Title: RRP36, Ribosomal RNA processing protein 36 homolog, Homo sapiens (entries 1 to 175 of 351)

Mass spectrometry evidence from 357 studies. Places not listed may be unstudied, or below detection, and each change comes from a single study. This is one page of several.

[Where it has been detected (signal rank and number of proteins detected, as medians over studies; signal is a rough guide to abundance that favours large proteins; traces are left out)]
KCNR cells	no. 1300 of 8700 (1 study)
MAST109 cells	no. 1800 of 8700 (1 study)
Mast97 cells	no. 2100 of 8700 (1 study)
embryoid bodies	no. 2300 of 9500 (1 study)
RC-K8 cells	no. 2100 of 7800 (1 study)
HaCaT cells (Homo sapiens with Human alphaherpesvirus 1)	no. 2100 of 6600 (1 study)
iPSC-derived cardioids	no. 1700 of 4600 (1 study)
OV231 cells	no. 2300 of 7200 (1 study)
cancer cell lines	no. 2300 of 6900 (2 studies, 1700 to 3000)
EBC-1 cells	no. 2400 of 7100 (1 study)
MD55A3 cells	no. 2600 of 7700 (1 study)
brain endothelial cells	no. 2800 of 8500 (1 study)
Flp-In T-REx 293 cells	no. 2800 of 8300 (1 study)
synovial membrane	no. 2600 of 7000 (1 study)
BT-20 cells	no. 2800 of 8100 (1 study)
SNU-C5 cells (Homo sapiens with Escherichia coli)	no. 3000 of 9100 (1 study)
CD4+ T cells	no. 2700 of 7700 (1 study)
Ishikawa cells	no. 2600 of 6800 (1 study)
trophectoderm-like cells	no. 2900 of 8600 (1 study)
kidney endothelial cells	no. 2900 of 8500 (1 study)
SNU-C5 cells	no. 2800 of 8000 (1 study)
HMC3 cells	no. 2900 of 8100 (2 studies, 2100 to 3600)
Merkel cell carcinoma xenograft tumor (Homo sapiens with Mus musculus)	no. 3500 of 11000 (1 study)
luminal progenitor cells	no. 2600 of 5800 (1 study)
colon cancer cells	no. 2600 of 6100 (1 study)
lung endothelial cells	no. 3100 of 8500 (1 study)
BeWo b30 cells	no. 2200 of 4000 (1 study)
aortic endothelial cells	no. 3200 of 8600 (1 study)
N/TERT-1 keratinocytes	no. 2900 of 6900 (1 study)
adrenal gland	no. 2800 of 6300 (1 study)
HL-60 cells	no. 2600 of 5400 (3 studies, 2400 to 3100)
KM12 cells	no. 2900 of 6700 (1 study)
U2OS cells	no. 3100 of 7500 (6 studies, 2200 to 4900)
keratinocytes	no. 2500 of 4900 (1 study)
HEK293 cells	no. 3000 of 7100 (24 studies, middle half 2200 to 3600)
HEK293T cells	no. 3100 of 7100 (17 studies, middle half 2700 to 3700)
293T cells (Homo sapiens with Severe acute respiratory syndrome coronavirus 2)	no. 3200 of 7600 (1 study)
giant cell tumor of bone cells	no. 3100 of 7000 (1 study)
NALM-6 cells	no. 3300 of 8100 (1 study)
hematopoietic stem cells	no. 2200 of 3500 (1 study)
hESC-derived organoids	no. 3100 of 7200 (1 study)
SU.86.86 cells	no. 3300 of 7900 (1 study)
HCT116 cells	no. 3000 of 6700 (18 studies, middle half 2700 to 3500)
HepG2 cells	no. 3200 of 7400 (14 studies, middle half 3000 to 3800)
CHME3 cells	no. 2300 of 3800 (1 study)
OMM2.3 cells	no. 2200 of 3300 (1 study)
293T cells	no. 3300 of 7600 (1 study)
cardiac endothelial cells	no. 3500 of 8400 (1 study)
OCI-Ly1 cells	no. 3400 of 7900 (1 study)
cultured breast cell line	no. 3200 of 6900 (1 study)
embryonic stem cells	no. 3300 of 7200 (5 studies, 2900 to 3800)
KMS-34 cells	no. 2700 of 4700 (1 study)
KYSE-270 cells	no. 3600 of 8300 (1 study)
osteosarcoma cells	no. 3300 of 7100 (1 study)
D283 Med cells	no. 3900 of 9600 (1 study)
HT-1080 cells	no. 3700 of 8500 (2 studies, 3500 to 3800)
RKO cells	no. 3400 of 7300 (3 studies, 3300 to 3900)
MEL202 R625G-DEG cells	no. 3500 of 7900 (1 study)
pluripotent stem cells	no. 3000 of 5600 (1 study)
22Rv1 cells	no. 3300 of 6700 (3 studies, 2800 to 4000)
ovarian tumor	no. 3800 of 8900 (1 study)
HAP1 cells	no. 3400 of 7200 (7 studies, 2400 to 4300)
iPSC-derived neuronal cells	no. 3500 of 7600 (1 study)
K029A cells	no. 3300 of 6600 (1 study)
SW480 cells	no. 3600 of 7900 (5 studies, 3300 to 6000)
SW1463 cells	no. 3800 of 8600 (1 study)
induced pluripotent stem cells	no. 3600 of 7900 (10 studies, middle half 3100 to 4300)
Huh7 cells	no. 3500 of 7500 (8 studies, middle half 3100 to 4700)
blood outgrowth endothelial cells	no. 3700 of 8300 (1 study)
K562 cells	no. 3500 of 7100 (11 studies, middle half 2500 to 3800)
bone marrow mesenchymal stem cells	no. 3500 of 7100 (1 study)
MIA PaCa-2 cells	no. 3200 of 6100 (7 studies, 2300 to 3300)
SK-N-BE(2) cells	no. 3100 of 5600 (1 study)
imBMEP-A cells	no. 2400 of 3500 (1 study)
PANC-1 cells	no. 3700 of 7800 (3 studies, 3500 to 4700)
nasal epithelium ALI culture (Homo sapiens with Severe acute respiratory syndrome coronavirus 2)	no. 2700 of 4300 (1 study)
KM12L4a cells	no. 3100 of 5600 (1 study)
T-REx-293 cells	no. 3500 of 7100 (2 studies, 3200 to 3800)
JeKo-1 cells	no. 3100 of 5500 (1 study)
SK-N-BE(2) cells (Homo sapiens with Human alphaherpesvirus 3)	no. 3100 of 5600 (1 study)
A375 cells	no. 3600 of 7400 (6 studies, 1400 to 5100)
Huh7 cells (Homo sapiens with Severe acute respiratory syndrome coronavirus 2)	no. 3600 of 7600 (1 study)
Caco-2 cells	no. 3500 of 7100 (2 studies, 2000 to 5000)
liver endothelial cells	no. 3900 of 8400 (1 study)
stem cell-derived cerebral organoids	no. 3200 of 5600 (1 study)
AML cells	no. 3400 of 6600 (1 study)
T cells	no. 2700 of 4000 (1 study)
iPSC-derived cardiomyocytes	no. 4400 of 11000 (1 study)
HUVEC	no. 3900 of 8500 (3 studies, 3000 to 6400)
PEO1 cells	no. 3400 of 6300 (1 study)
A549 cells (Homo sapiens with Influenza A virus)	no. 4000 of 8800 (2 studies, 2500 to 5500)
VL-17A cells	no. 3400 of 6100 (1 study)
proximal tubular epithelial cells	no. 3400 of 6400 (1 study)
HFFF-TERT fibroblasts (Homo sapiens with Human betaherpesvirus 5)	no. 3400 of 6200 (1 study)
Huh7 cells (Homo sapiens with MERS coronavirus)	no. 3600 of 6900 (1 study)
nasal epithelium ALI culture	no. 2900 of 4300 (1 study)
A549-ACE2 cells	no. 3100 of 5100 (1 study)
MCF10A cells	no. 3500 of 6300 (3 studies, 2400 to 5700)
LS180 cells	no. 4600 of 11000 (1 study)
Hep3B2.1-7 cells	no. 3600 of 6600 (1 study)
MDA-MB-468 cells	no. 4000 of 8200 (2 studies, 3600 to 4400)
MCF7 cells	no. 3900 of 7900 (8 studies, middle half 3700 to 4600)
BE(2)-C cells	no. 3900 of 7400 (1 study)
AC16 cells (Homo sapiens with Severe acute respiratory syndrome coronavirus 2)	no. 3000 of 4400 (1 study)
SK-MEL-28 cells	no. 4700 of 11000 (1 study)
MDA-MB-231 cells	no. 3700 of 6800 (10 studies, middle half 3200 to 4400)
AMO-1 cells	no. 3300 of 5300 (1 study)
HLE-B3 cells	no. 3100 of 4600 (1 study)
1321N1 cells	no. 4800 of 11000 (1 study)
liver spheroids	no. 3500 of 5900 (1 study)
MOLM-13 cells	no. 3700 of 6600 (2 studies, 2200 to 5200)
SW620 cells	no. 3800 of 6800 (3 studies, 3000 to 3900)
TIG-3 cells	no. 3800 of 6700 (1 study)
H460 cells	no. 3800 of 6500 (1 study)
SNU-423 cells	no. 3800 of 6600 (1 study)
NCI-H2030 cells	no. 3700 of 6200 (1 study)
A549-ACE2 cells (Homo sapiens with Severe acute respiratory syndrome coronavirus 2)	no. 3400 of 5200 (1 study)
OV81.2 cells	no. 4000 of 7200 (1 study)
gastric cancer cell lines	no. 4100 of 7500 (1 study)
A549 cells (Homo sapiens with Simian adenovirus Y25 with Severe acute respiratory syndrome coronavirus 2)	no. 3800 of 6400 (1 study)
U937 cells	no. 3600 of 5800 (3 studies, 2900 to 3700)
T-ALL cells	no. 4100 of 7500 (1 study)
QBI-293 cells	no. 4000 of 7000 (1 study)
MDA-MB-231-LM2 cells	no. 3600 of 5600 (1 study)
HFFF-TERT fibroblasts (Homo sapiens with human cytomegalovirus)	no. 3600 of 5800 (1 study)
LNCaP cells	no. 4200 of 7700 (2 studies)
Flp-In 293 cells	no. 4200 of 7700 (1 study)
MCF7 and T47D cells	no. 4100 of 7400 (1 study)
SK-MEL-147 cells	no. 4300 of 8000 (1 study)
DLD-1 cells	no. 4600 of 9300 (2 studies, 4300 to 5000)
SH-SY5Y cells	no. 4400 of 8400 (9 studies, middle half 3600 to 4900)
MOLT-4 cells	no. 3400 of 5000 (1 study)
THP-1 cells	no. 3800 of 6100 (5 studies, 2200 to 4100)
UM-UC-3 cells	no. 3500 of 5200 (1 study)
Calu-3 cells (Homo sapiens with Severe acute respiratory syndrome coronavirus 2)	no. 4200 of 7500 (2 studies, 3500 to 4900)
fibroblasts (Homo sapiens with Human betaherpesvirus 5)	no. 4000 of 6900 (1 study)
urothelial cells (Homo sapiens with BK polyomavirus)	no. 4200 of 7500 (1 study)
SK-MEL-2 cells	no. 3900 of 6600 (1 study)
foreskin fibroblasts	no. 4600 of 9000 (1 study)
Calu-3 cells	no. 4200 of 7400 (2 studies, 3600 to 4900)
H1299 cells	no. 4300 of 7500 (2 studies, 3700 to 4900)
OVCAR-3 cells	no. 4600 of 8700 (2 studies, 3500 to 5700)
A431 cells	no. 4400 of 8000 (2 studies, 4200 to 4700)
fibroblasts	no. 4300 of 7300 (3 studies, 2800 to 5000)
BLM cells	no. 4400 of 7700 (1 study)
urothelial cells	no. 4300 of 7500 (1 study)
low-grade serous ovarian carcinoma cell lines	no. 3700 of 5500 (1 study)
HEL cells	no. 3700 of 5500 (1 study)
SW1990 cells	no. 4200 of 7000 (1 study)
MelJuSo cells	no. 4100 of 6700 (1 study)
PC-3 cells	no. 4400 of 7500 (5 studies, 3900 to 4800)
WM239A cells	no. 4300 of 7200 (1 study)
SIG-M5 cells	no. 3900 of 5800 (1 study)
HEL92.1.7 cells	no. 3900 of 5800 (1 study)
KM12C cells	no. 4200 of 6800 (1 study)
LP-1 cells	no. 4600 of 8100 (1 study)
LX-2 cells	no. 4300 of 7300 (2 studies, 4200 to 4500)
A2780 cells	no. 4400 of 7600 (2 studies, 4200 to 4600)
Jurkat cells	no. 4400 of 7600 (6 studies, 3200 to 4600)
LS174T cells	no. 4000 of 6000 (1 study)
DAOY cells	no. 4300 of 7000 (1 study)
MM.1S cells	no. 4300 of 7000 (3 studies, 2400 to 5000)
cancer-associated fibroblasts	no. 4100 of 6400 (1 study)
GSC456 glioblastoma stem cells	no. 4300 of 7000 (1 study)
cholangiocytes	no. 4500 of 7500 (1 study)
1BR3-hTERT cells	no. 4500 of 7400 (1 study)
SUM159PT cells	no. 4200 of 6400 (3 studies, 3900 to 4200)
renal proximal tubular epithelial cells (Homo sapiens with BK polyomavirus)	no. 4500 of 7500 (1 study)
prostate cancer cells	no. 4400 of 7100 (3 studies, 1200 to 4500)
NCI-H660 cells	no. 5100 of 9500 (1 study)
pericytes (Homo sapiens with Severe acute respiratory syndrome coronavirus 2)	no. 4300 of 6500 (1 study)
MEG-01 cells	no. 4600 of 7400 (1 study)
renal proximal tubular epithelial cells	no. 4600 of 7500 (1 study)
Caco-2 cells (Homo sapiens with Severe acute respiratory syndrome coronavirus 2)	no. 4200 of 6100 (2 studies, 3400 to 5000)
hTERT RPE-1 cells	no. 4700 of 7800 (2 studies, 3900 to 5600)